# Dedicator of cytokinesis protein 4 (DOCK4), Homo sapiens [Q8N1I0]

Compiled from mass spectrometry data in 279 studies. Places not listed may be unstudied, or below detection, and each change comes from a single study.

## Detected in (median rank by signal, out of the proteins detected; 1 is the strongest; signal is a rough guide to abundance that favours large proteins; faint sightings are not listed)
endothelial cells; #470 of 4300 (1 study)
NBL-S cells; #560 of 3900 (1 study)
LM2 cells; #810 of 7400 (1 study)
white matter; #900 of 6900 (1 study)
iPSC-derived microglia; #920 of 6700 (2 studies, 360 to 1500)
OE33 cells; #740 of 3700 (1 study)
NLF cells; #790 of 3600 (1 study)
CA1 region of hippocampus; #1000 of 5300 (1 study)
placenta barrier model; #1200 of 7000 (1 study)
dermal microvascular endothelial cells; #1400 of 6700 (2 studies, 550 to 2300)
neuroblastoma cells; #1100 of 3800 (1 study)
liver sinusoidal endothelial cells; #1500 of 6800 (1 study)
iPSC-derived neuronal cells; #1600 of 7600 (1 study)
HUVEC; #1700 of 7500 (4 studies, 1100 to 3700)
pleura; #1500 of 5500 (1 study)
endothelial colony forming cells; #1900 of 8300 (1 study)
iPSC-derived neural cells; #1900 of 8300 (1 study)
saliva; #700 of 1000 (1 study)
macrophages; #1300 of 3600 (2 studies, 680 to 2000)
pancreatic cancer cells; #1700 of 6300 (1 study)
iPSC-derived macrophages; #1900 of 7200 (2 studies, 1600 to 2200)
prefrontal cortex; #2100 of 8500 (1 study)
internal thoracic artery endothelial cells; #1200 of 3000 (1 study)
iPSC-derived endothelial cells; #1900 of 6700 (1 study)
QH cells; #1400 of 3500 (1 study)
kidney tubular epithelial cells; #2300 of 9200 (1 study)
Huh7 cells (Homo sapiens with MERS coronavirus); #2000 of 6900 (1 study)
perirhinal cortex; #1700 of 4900 (1 study)
lung endothelial cells; #2300 of 8500 (1 study)
brain microvascular endothelial cells; #1700 of 4900 (5 studies, 1000 to 2500)
entorhinal cortex; #1700 of 4800 (1 study)
GAMG cells; #2000 of 6600 (1 study)
THP-1 macrophages; #1600 of 4000 (2 studies, 540 to 2700)
cardiac endothelial cells; #2300 of 8400 (1 study)
EA.hy926 cells; #2300 of 7900 (2 studies, 2100 to 2500)
kidney endothelial cells; #2400 of 8500 (1 study)
ES-2 cells; #1800 of 4800 (1 study)
circulating osteoprogenitor cells; #1400 of 2900 (1 study)
substantia nigra; #1900 of 5000 (2 studies, 1600 to 2100)
HepAD38 cells; #1800 of 4400 (1 study)
HEK293T cells (Homo sapiens with Severe acute respiratory syndrome coronavirus 2); #1900 of 5200 (1 study)
brain endothelial cells; #2500 of 8500 (1 study)
blood outgrowth endothelial cells; #2500 of 8300 (1 study)
monocyte-derived macrophages; #2100 of 5700 (5 studies, 1500 to 3400)
dermal lymphatic endothelial cells; #1900 of 4600 (1 study)
aortic endothelial cells; #2200 of 6100 (2 studies, 1800 to 2700)
hippocampus; #1800 of 4200 (3 studies, 780 to 1900)
HMC3 cells; #2600 of 8200 (1 study)
Huh7 cells (Homo sapiens with SARS coronavirus); #2300 of 6500 (1 study)
MD55A3 cells; #2600 of 7700 (1 study)
HT-1080 cells; #2800 of 8500 (2 studies, 2100 to 3400)
liver endothelial cells; #2800 of 8400 (1 study)
high-grade glioma; #2100 of 4600 (1 study)
monocytes (Homo sapiens with Zika virus); #1700 of 2800 (1 study)
THP-1 macrophages (Homo sapiens with Vaccinia virus); #2700 of 7200 (1 study)
KURAMOCHI cells; #2300 of 5100 (1 study)
temporal cortex; #2300 of 4800 (2 studies, 2200 to 2300)
cerebral cortex; #2400 of 5600 (3 studies, 2400 to 3600)
Caco-2 cells; #2400 of 5500 (2 studies, 1200 to 3700)
medulloblastoma tumor; #3000 of 8300 (1 study)
renal proximal tubular epithelial cells (Homo sapiens with BK polyomavirus); #2900 of 7500 (1 study)
renal proximal tubular epithelial cells; #2900 of 7500 (1 study)
glioblastoma stem cells; #1700 of 2500 (1 study)
iPSC-derived astrocytes; #2800 of 6900 (2 studies)
synovial membrane; #2900 of 7000 (1 study)
induced neurons; #3200 of 8700 (2 studies, 3200 to 3300)
umbilical vein endothelial cells; #2600 of 5900 (3 studies, 2000 to 3700)
frontal cortex; #2500 of 5100 (2 studies, 1600 to 3400)
Huh7 cells; #3300 of 8700 (4 studies, 2200 to 4100)
lung; #3000 of 7300 (4 studies, 2100 to 3800)
MRC-5 cells (Homo sapiens with Simian adenovirus Y25 with Severe acute respiratory syndrome coronavirus 2); #2700 of 5900 (1 study)
mesenchymal stem cells; #2800 of 6300 (1 study)
HEK293T cells; #3000 of 7200 (12 studies, middle half 2300 to 4300)
medulloblastoma; #3100 of 7700 (2 studies, 3000 to 3300)
coronary artery endothelial cells; #2500 of 4800 (1 study)
JJN-3 cells; #3300 of 8400 (1 study)
monocytes; #1900 of 2800 (1 study)
MRC-5 cells; #2800 of 5900 (1 study)
K029A cells; #3000 of 6600 (1 study)
MM.1S cells; #2900 of 6100 (6 studies, 610 to 3500)
iPSC-derived cortical neurons; #2500 of 4600 (1 study)
GSC456 glioblastoma stem cells; #3100 of 7000 (1 study)
HUVEC-CS cells; #2900 of 5900 (1 study)
brain; #2500 of 4700 (5 studies, 1800 to 3100)
adrenal gland; #3100 of 6900 (2 studies, 2900 to 3300)
melanoma; #3200 of 7400 (2 studies, 2700 to 3700)
dentate gyrus; #2600 of 4900 (1 study)
microglia; #3200 of 7200 (1 study)
heart left ventricle; #2800 of 5300 (2 studies, 400 to 5100)
NIH:OVCAR-3 cells; #2700 of 4900 (1 study)
HFFF2 cells (Homo sapiens with Human betaherpesvirus 5); #3200 of 6800 (1 study)
BT40 cells; #2600 of 4600 (1 study)
soleus muscle; #2900 of 5800 (1 study)
hepatocytes; #2900 of 5100 (1 study)
NCI-H2030 cells; #2800 of 5000 (1 study)
U2OS cells; #3500 of 7200 (2 studies, 1700 to 5200)
KCNR cells; #3800 of 8700 (1 study)
MDA-MB-231 cells; #3300 of 6500 (10 studies, middle half 3100 to 3500)
EBC-1 cells; #3500 of 7100 (1 study)
T24 cells; #3700 of 7700 (2 studies, 1800 to 5600)
CaOV3 cells; #3100 of 5000 (1 study)
bladder cancer cell lines; #3100 of 4900 (1 study)
blastocyst; #3400 of 5800 (1 study)
PC-3 cells; #3700 of 6900 (5 studies, 1400 to 3900)
NCI-H929 cells; #4100 of 8500 (1 study)
lung microvascular endothelial cells; #3000 of 4600 (1 study)
HepG2 cells; #4000 of 7800 (9 studies, middle half 2400 to 5000)
Huh7 cells (Homo sapiens with Severe acute respiratory syndrome coronavirus 2); #4000 of 7600 (1 study)
bone marrow mesenchymal stem cells; #3800 of 7100 (1 study)
RPMI 8226 cells; #3200 of 4900 (1 study)
JHOC-5 cells; #3800 of 6900 (2 studies, 2400 to 5200)
RKO cells; #3500 of 5900 (1 study)
Flp-In T-REx 293 cells; #4200 of 8300 (1 study)
iPSC-derived neurons; #4200 of 8200 (2 studies, 3000 to 5400)
left ventricle; #3300 of 5000 (1 study)
cortical organoids; #3600 of 6100 (1 study)
SH-SY5Y cells; #4200 of 8000 (10 studies, middle half 2400 to 4700)
kidney; #3700 of 6400 (1 study)
induced hepatocytes; #3600 of 5900 (1 study)
LP-1 cells; #4200 of 8100 (1 study)
head and neck squamous cell carcinoma tumor; #4500 of 9200 (1 study)
HCCLM3 cells; #3600 of 5800 (1 study)
hTERT RPE-1 cells; #4000 of 7100 (1 study)
A375 cells; #4100 of 7400 (6 studies, 3100 to 5000)
breast tumor; #4000 of 6700 (1 study)
LGG275 astrocytoma cells; #3500 of 5300 (1 study)
HFFF-TERT fibroblasts (Homo sapiens with Human betaherpesvirus 5); #4300 of 7800 (1 study)
sperm; #3500 of 5000 (1 study)
embryoid bodies; #4200 of 7200 (1 study)
SW480 cells; #4400 of 8000 (2 studies, 3900 to 5000)
HEK293 cells; #4200 of 7300 (13 studies, middle half 3600 to 4600)
1321N1 cells; #5200 of 11000 (1 study)
liver; #3800 of 5700 (4 studies, 3400 to 4000)
MEL202 R625G-DEG cells; #4500 of 7900 (1 study)
A549 cells; #4500 of 7800 (6 studies, 3800 to 6600)
HEK293 Flp-In cells; #4700 of 8400 (1 study)
Flp-In 293 cells; #4400 of 7700 (1 study)
MAST109 cells; #4700 of 8700 (1 study)
differentiated neural progenitor cells; #3900 of 5900 (1 study)
glioblastoma; #4700 of 8300 (2 studies, 2900 to 6400)
SW1990 cells; #4300 of 7000 (1 study)
OPM-2 cells; #4700 of 8100 (1 study)
293T cells; #4500 of 7600 (1 study)
293T cells (Homo sapiens with Severe acute respiratory syndrome coronavirus 2); #4500 of 7600 (1 study)
lentoid bodies; #4900 of 8700 (1 study)
Mast97 cells; #5000 of 8700 (1 study)
induced pluripotent stem cells; #4800 of 8000 (5 studies, 3500 to 6400)
embryonic stem cells; #5100 of 9000 (3 studies, 3700 to 5400)
Merkel cell carcinoma xenograft tumor (Homo sapiens with Mus musculus); #5600 of 11000 (1 study)
urothelial cells (Homo sapiens with BK polyomavirus); #4800 of 7500 (1 study)
urothelial cells; #4800 of 7500 (1 study)
giant cell tumor of bone cells; #4700 of 7000 (1 study)
SK-N-BE(2) cells; #4900 of 7600 (1 study)
iPSC-derived retinal pigment epithelium; #4900 of 7600 (1 study)
osteosarcoma cells; #4900 of 7100 (1 study)
DAOY cells; #4900 of 7000 (1 study)
iPSC-derived dopaminergic neurons; #5500 of 8800 (1 study)
T-REx-293 cells; #5600 of 8900 (1 study)
ovarian tumor; #5100 of 7300 (1 study)
SK-MEL-28 cells; #6200 of 11000 (1 study)
BE(2)-C cells; #5200 of 7400 (1 study)
A549 cells (Homo sapiens with Influenza A virus); #5700 of 8800 (2 studies, 5300 to 6200)
LS1034 cells; #5500 of 7900 (1 study)
iPSC-derived cardiomyocytes; #6600 of 11000 (1 study)
D283 Med cells; #6200 of 9600 (1 study)
IMR-90 cells; #5900 of 8500 (1 study)
LS180 cells; #6900 of 11000 (1 study)

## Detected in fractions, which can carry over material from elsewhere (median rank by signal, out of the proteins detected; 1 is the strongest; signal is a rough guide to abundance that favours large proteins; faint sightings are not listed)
angular gyrus, sarkosyl-insoluble fraction; #760 of 7500 (1 study)
Huh7 cells, cytoplasm; #740 of 5700 (1 study)
cerebral cortex, synaptoneurosomes; #890 of 5400 (1 study)
spinal cord, synaptoneurosomes; #960 of 5500 (1 study)

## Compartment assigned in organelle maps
cytosol, including cytoskeleton; HCC827 cells

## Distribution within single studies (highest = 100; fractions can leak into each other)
HCC1569 cells 100, SK-BR-3 cells 71, BT-549 cells 53, HCC1187 cells 37, down to MCF7 cells 17
MDA-MB-231 cells 100, SUM185PE cells 86, HCC2157 cells 84, BT-549 cells 77, down to HCC1937 cells 51
liver sinusoidal endothelial cells 100, hepatocytes 34, Kupffer cells 19, hepatic stellate cells 2
SK-MEL-1 cells 100, SK-MEL-3 cells 81, G-361 cells 36, A375 cells 33, down to RPMI-7951 cells 14
Kasumi-10 cells 100, SEM cells 98, HPB-ALL cells 69, COG-LL-355h cells 67, down to MHH-CALL-2 cells 18
HUVEC 100, iPSC-derived endothelial cells 37, induced pluripotent stem cells 16
HEK293T cells 100, CAL-33 cells 64, SK-N-AS cells 44, Jurkat cells 41
SH-SY5Y cells 100, NBL-S cells 60, NLF cells 45
ES-2 cells 100, KURAMOCHI cells 79, JHOC-5 cells 70, NIH:OVCAR-3 cells 59, down to SK-OV-3 cells 26

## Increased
TYW2 knockout vs wild type, in human A375 melanoma cells: 2.7-fold (n=6)
IFN-beta deltaS13 10x vs mock, in human A549 lung epithelial cells carrying an ISG15-promoter Renilla reporter (AIR cells): 1.6-fold (n=3)
day 70 vs day 0 of differentiation, in human cerebral organoids derived from stem cells: 1.6-fold (n=4)
cortical organoids (IDMA medium) vs undifferentiated iPSCs, in 10-week cortical organoids differentiated from human induced pluripotent stem cells vs human induced pluripotent stem cells (UCLiOO017-A-1 line): 2.3-fold (n=3)
cortical organoids (BrainPhys medium) vs undifferentiated iPSCs, in 10-week cortical organoids differentiated from human induced pluripotent stem cells vs human induced pluripotent stem cells (UCLiOO017-A-1 line): 3.7-fold (n=3)
embryoid bodies vs iPSCs, in embryoid bodies differentiated from human hi12 iPSCs vs human hi12 induced pluripotent stem cells: 1.4-fold (n=3)
TGFB1 (10 ng/mL, 48 h) vs untreated, in human HCCLM3 hepatocellular carcinoma cells: 2.1-fold (n=3)
ATPAF1, ATPAF2 and FMC1 triple knockout vs wild type, in mitoplasts from human HEK293 cells: 1.5-fold (n=2)
chronic heat stress 39 °C for 4 days vs 37 °C, Hsp90α knockout, in human HEK293T cells: 1.6-fold (n=3)
chronic heat stress 39 °C for 4 days vs 37 °C, Hsp90β knockout, in human HEK293T cells: 1.6-fold (n=3)
HNF4A SUMO consensus motif mutant (K365R, D367A) vs wild type, at day 9, in hepatic progenitor cells (day 9 of differentiation) derived from human embryonic stem cells: quantified only in Day 9 SUMO mutant (n=4)
PSTK knockout vs wild type, both treated with BSO, in human HT-1080 cells: 1.9-fold (n=5)
replicative senescent vs proliferative, both ATP-supplemented, in NP-40-insoluble fraction of human IMR90 lung fibroblasts: 1.5-fold (n=4)
hydrogen peroxide (2 h, lysed 24 h later) vs untreated, in proliferative early-passage human IMR90 lung fibroblasts: 1.5-fold (n=3)
induced hepatocytes vs iPSCs, both control, in induced hepatocytes differentiated from human iPSCs in culture vs human induced pluripotent stem cells: 2.1-fold (n=5)
Ngn2-induced neurons (18 days) vs hiPSCs, in human hiPSC-derived Ngn2-induced neurons vs human hiPSCs: 7.3-fold (n=2)
day 7 of neuronal induction vs undifferentiated iPSCs, in human iPSC-derived cells carrying doxycycline-inducible NGN2, cultured feeder-free: 3.8-fold (n=3)
day 14 of neuronal induction vs undifferentiated iPSCs, in human iPSC-derived cells carrying doxycycline-inducible NGN2, cultured feeder-free: 3.2-fold (n=3)
iPSC-derived endothelial cells (day 21) vs undifferentiated iPSCs, in human iPSC-derived endothelial cells vs human induced pluripotent stem cells: 2.4-fold (n=3)
IFNγ plus LPS vs IL-4 (48 h), in macrophages differentiated from human induced pluripotent stem cells: 16-fold (n=3)
day 7 of neuronal differentiation vs undifferentiated iPSCs, in human KOLF2.1J iPSCs differentiated into neurons in culture: 1.9-fold (n=5)
day 10 of neuronal differentiation vs undifferentiated iPSCs, in human KOLF2.1J iPSCs differentiated into neurons in culture: 2.3-fold (n=5)
day 14 of neuronal differentiation vs undifferentiated iPSCs, in human KOLF2.1J iPSCs differentiated into neurons in culture: 2.1-fold (n=5)
day 21 of neuronal differentiation vs undifferentiated iPSCs, in human KOLF2.1J iPSCs differentiated into neurons in culture: 2.1-fold (n=5)
day 28 of neuronal differentiation vs undifferentiated iPSCs, in human KOLF2.1J iPSCs differentiated into neurons in culture: 1.6-fold (n=5)
day 13 of differentiation vs day 0 iPSCs, in human Ff-I01 iPSCs differentiated into hepatocyte-like cells in 2D culture: 1.8-fold (n=3)
day 17 of differentiation vs day 0 iPSCs, in human Ff-I01 iPSCs differentiated into hepatocyte-like cells in 2D culture: 3-fold (n=2)
day 21 of differentiation vs day 0 iPSCs, in human Ff-I01 iPSCs differentiated into hepatocyte-like cells in 2D culture: 3-fold (n=3)
erdafitinib-resistant vs parental, in human JMSU1 bladder cancer cells: 2.8-fold (n=3)
chronic BRAF-inhibitor resistant vs parental, both DMSO-treated, in human K029A melanoma cells: 2.7-fold (n=3)
triciribine (24 h) vs DMSO (24 h), in human KASUMI-2 acute lymphoblastic leukemia cells: 1.6-fold (n=4)
hepatocellular carcinoma tumor vs adjacent non-tumor tissue, in liver tissue from patients with hepatocellular carcinoma: 2.3-fold (n=124)
CL1-5 cell line vs CL1-0 cell line, in membrane proteins from human lung adenocarcinoma cell lines: quantified only in CL1-5 (n=3)
A-83-01 vs no inhibitor, both with TGFb, in human LX2 hepatic stellate cells: 1.5-fold (n=3)
radioresistant vs parental (radiosensitive), in human MDA-MB-231 triple-negative breast cancer cells: 2-fold (n=3)
YKL-06-102 (24 h) vs DMSO, in human MM.1S multiple myeloma cells: 1.6-fold (n=2)
IFN-γ (48 h) vs no IFN-γ, both with negative control siRNA, in human NCI-H1944 lung adenocarcinoma cells: 1.3-fold (n=3)
IFN-γ (24 h) vs no IFN-γ, both with PTP4A1 siRNA, in human NCI-H1944 lung adenocarcinoma cells: 1.4-fold (n=3)
IFN-γ (48 h) vs no IFN-γ, both with PTP4A1 siRNA, in human NCI-H1944 lung adenocarcinoma cells: 1.4-fold (n=3)
day 8 vs day 0 of neuronal induction, 2D culture, in human ReNcell neural stem cells differentiated into neurons: 1.8-fold (n=2)
day 18 vs day 0 of neuronal induction, 2D culture, in human ReNcell neural stem cells differentiated into neurons: 1.9-fold (n=2)
day 3 vs day 0 of neuronal induction, 3D culture, in human ReNcell neural stem cells differentiated into neurons: 1.3-fold (n=2)
day 8 vs day 0 of neuronal induction, 3D culture, in human ReNcell neural stem cells differentiated into neurons: 1.4-fold (n=2)
day 18 vs day 0 of neuronal induction, 3D culture, in human ReNcell neural stem cells differentiated into neurons: 1.5-fold (n=2)
LPS + IFNγ (48 h) vs PBS control, in PMA-differentiated human THP-1 macrophages: 4.6-fold (n=4)

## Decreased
riboflavin-deficient vs 1 µM riboflavin medium, 144 h, in human A375 melanoma cells: 1.6-fold (n=5)
CR-1-31-B (10 nM, 36 h) vs DMSO, in BRAF-inhibitor-resistant human A375R melanoma cells selected with PLX4032: 1.8-fold (n=4)
STBD1 siRNA knockdown vs control siRNA, in human clear cell renal cell carcinoma (ccRCC) cell line cells: 2-fold (n=3)
auxin-induced UPF1 depletion (18 h) vs DMSO, in human HCT116 cells with auxin-inducible degron-tagged UPF1: 1.7-fold (n=5)
auxin-induced UPF1 depletion (24 h) vs DMSO, in human HCT116 cells with auxin-inducible degron-tagged UPF1: 1.8-fold (n=4)
hypoxia (1% O2, 1 week) vs normoxia (21% O2), in human HEK293 wild-type cells: 2-fold (n=3)
NDUFAF1 knockout vs wild type, in human HEK293T cells: 2.2-fold (n=3)
MG132 vs DMSO in complete medium, in human HEK293T cells: 2.1-fold (n=4)
MG132 vs DMSO in cysteine-free medium, in human HEK293T cells: 2.1-fold (n=4)
day 1 vs day 0 of neuronal differentiation, in H9 human embryonic stem cells differentiating into induced neurons by NGN2 induction: 1.7-fold (n=2)
day 2 vs day 0 of neuronal differentiation, in H9 human embryonic stem cells differentiating into induced neurons by NGN2 induction: 1.8-fold (n=2)
day 4 vs day 0 of neuronal differentiation, in H9 human embryonic stem cells differentiating into induced neurons by NGN2 induction: 2-fold (n=2)
day 6 vs day 0 of neuronal differentiation, in H9 human embryonic stem cells differentiating into induced neurons by NGN2 induction: 2.1-fold (n=2); this study has 3 more such comparisons
day 7 of differentiation vs day 0 iPSCs, in human Ff-I01 iPSCs differentiated into hepatocyte-like cells in 2D culture: 1.7-fold (n=3)
differentiation day 2 (48 h) vs proliferating myoblasts (day -1), in immortalized human KM155C25 skeletal muscle satellite cells: 1.4-fold (n=3)
differentiation day 3 (72 h) vs proliferating myoblasts (day -1), in immortalized human KM155C25 skeletal muscle satellite cells: 1.5-fold (n=3)
differentiation day 4 (96 h) vs proliferating myoblasts (day -1), in immortalized human KM155C25 skeletal muscle satellite cells: 1.3-fold (n=3)
lung tumor vs normal tumor-adjacent tissue, in lung tissue of non-small cell lung cancer patients: 2.2-fold (n=25)
TGF-β1 vs untreated, in human LX-2 hepatic stellate cell line lysates: 1.6-fold (n=6)
M2a vs M1 polarization, both in 2D culture, in human macrophages cultured on type I collagen: 2.5-fold (n=2)
M2a vs M1 polarization, both in 3D collagen gel, in human macrophages cultured on type I collagen: 4.7-fold (n=2)
100 nM crenolanib vs DMSO control, in extracellular vesicles secreted by human MOLM-14 acute myeloid leukemia cells: 1.9-fold (n=3)
10 nM crenolanib plus 50 nM HPI-1 vs DMSO control, in extracellular vesicles secreted by human MOLM-14 acute myeloid leukemia cells: 1.7-fold (n=3)
interferon gamma (M1 polarisation) vs M-CSF-only control, in surface proteins of human monocyte-derived macrophages differentiated in culture from CD14+ blood monocytes: 2-fold (n=2)
interleukin-4 (M2a polarisation) vs M-CSF-only control, in surface proteins of human monocyte-derived macrophages differentiated in culture from CD14+ blood monocytes: 2.9-fold (n=2)
doxycycline-induced CDS2 knockout vs DMSO vehicle, in human OMM2.5 uveal melanoma cells expressing Cas9 with a doxycycline-inducible CDS2 sgRNA: 1.3-fold (n=3)
RMC-7977 (24 h) vs DMSO, in human PANC-1 pancreatic cancer cells: 1.8-fold (n=3)
5 uM brequinar (24 h) vs DMSO, in human PaTu-8988T pancreatic cancer cells: 1.4-fold (n=3)
2% DMSO vs N2B27 medium without DMSO, in human naive pluripotent stem cells differentiated in 2D culture toward trophectoderm: 1.5-fold

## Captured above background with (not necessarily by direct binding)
V5-CT45 pull-down vs V5 alone, in anti-V5 pull-downs from human COV318 ovarian cancer cells: quantified only in COV318 V5-CT45 (n=3)
IL-12alpha co-IP vs empty vector, both UV-irradiated, in co-immunoprecipitates from transfected human cells: 3-fold (n=3)
IL-23alpha co-IP vs empty vector, both UV-irradiated, in co-immunoprecipitates from transfected human cells: 3.3-fold (n=3)

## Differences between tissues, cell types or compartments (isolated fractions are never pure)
density fraction 7 (mitochondria-enriched EVs) vs fraction 4 (endo-lysosomal-enriched EVs), in extracellular vesicles isolated by density gradient from postmortem brain tissue of individuals with Alzheimer's disease: 1.5-fold higher (n=8)
immortalized HCMEC/D3 cells vs primary HBMVEC, in Homo sapiens: 4-fold lower (n=3)
hepatic stellate cells vs hepatocytes, in Homo sapiens: 14-fold lower (n=3)
HUVECs vs iPSCs, in Homo sapiens: 6.3-fold higher (n=3)
KURAMOCHI vs CAOV3 cells, in Homo sapiens: 1.6-fold higher (n=6)
liver sinusoidal endothelial cells vs hepatocytes, in Homo sapiens: 2.9-fold higher (n=3)
MoVes vs small EVs, in extracellular vesicles from human MDA-MB-231 breast cancer cells: 1.6-fold higher (n=3)

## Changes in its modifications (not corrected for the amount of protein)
S1607 phosphorylation (Q8N1I0): 10% serum (10 min) vs untreated, in human ML-1 cells: 1.7-fold lower (n=4)
S1614 phosphorylation (Q8N1I0): 10% serum (10 min) vs untreated, in human ML-1 cells: 5.2-fold higher (n=4)
S1614 phosphorylation (Q8N1I0): hypoxia and glucose deprivation vs normoxia and glucose-replete, in human T24 bladder cancer cells: 2.3-fold lower (n=3)
S1620 phosphorylation (Q8N1I0): z-VAD-FMK added to carfilzomib vs carfilzomib alone, in human MM.1S multiple myeloma cells: 2.1-fold higher (n=3)
S1620 phosphorylation (Q8N1I0): okadaic acid vs untreated, in human retinal pigment epithelial cells: 1.8-fold lower (n=3)
S1631 phosphorylation (Q8N1I0): DYRK1B-SFB overexpression (doxycycline, 36 h) vs DYRK1B control line, in human RPE1 epithelial cells: 2-fold higher (n=2)
S1631 phosphorylation (Q8N1I0): DYRK1A(WT)-SFB overexpression vs parental, in human RPE-1 retinal pigment epithelial cells: 1.6-fold higher (n=4)
S1631 phosphorylation (Q8N1I0): kinase-dead DYRK1A(K188R)-SFB vs wild-type DYRK1A-SFB overexpression, in human RPE-1 retinal pigment epithelial cells: 2-fold lower (n=4)
S1700 phosphorylation (Q8N1I0): 10% serum (10 min) vs untreated, in human ML-1 cells: 7.1-fold lower (n=4)
S1700 phosphorylation (Q8N1I0): cisplatin for 24 h vs untreated, V5 control cells, in human OVCAR5 ovarian cancer cells: 1.6-fold lower (n=4)
S1700 phosphorylation (Q8N1I0): cisplatin for 24 h vs untreated, V5-CT45 cells, in human OVCAR5 ovarian cancer cells: 3.1-fold lower (n=4)
S1700 phosphorylation (Q8N1I0): vvDD-IL2 vaccinia virus infection vs mock, in human PANC-1 pancreatic carcinoma cells: 1.4-fold lower (n=4)
S1700 phosphorylation (Q8N1I0): LB-100 (4 µM, 12 h) vs untreated, in human SW-480 colorectal adenocarcinoma cells: 1.6-fold lower (n=4)
S1750 phosphorylation (Q8N1I0): 10% serum (10 min) vs untreated, in human ML-1 cells: 2.6-fold lower (n=4)
S1769 phosphorylation (Q8N1I0): brigatinib (2.5 µM, 24 h) vs untreated, in human OVCAR-8 ovarian cancer cells: 2-fold lower (n=3)
S1808 phosphorylation (Q8N1I0): VEGFA (15 min) vs untreated, in human coronary artery endothelial cells in culture: 5-fold lower (n=4)
S1808 phosphorylation (Q8N1I0): erdafitinib-resistant vs parental, in human JMSU1 bladder cancer cells: 6.7-fold higher (n=3)
S1808 phosphorylation (Q8N1I0): 10% serum (10 min) vs untreated, in human ML-1 cells: 1.9-fold lower (n=4)
S1815 phosphorylation (Q8N1I0): erdafitinib-resistant vs parental, in human JMSU1 bladder cancer cells: 5.9-fold higher (n=3)